Title: Glutamate-rich protein 5 (ERICH5), Bos taurus [Q08DY0]

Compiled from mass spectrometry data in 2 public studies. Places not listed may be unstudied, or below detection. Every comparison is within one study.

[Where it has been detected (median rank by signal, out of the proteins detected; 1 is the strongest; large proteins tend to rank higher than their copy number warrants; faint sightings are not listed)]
- MDBK cells (Bos taurus with Caprine alphaherpesvirus 1): no. 640 of 3100 (1 study)
- MDBK cells: no. 670 of 3100 (1 study)

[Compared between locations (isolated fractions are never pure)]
- outer cortex region 1 vs outer cortex region 2 [soluble fraction of lens cortex fiber cells from bovine lenses]: 4× higher (n=4)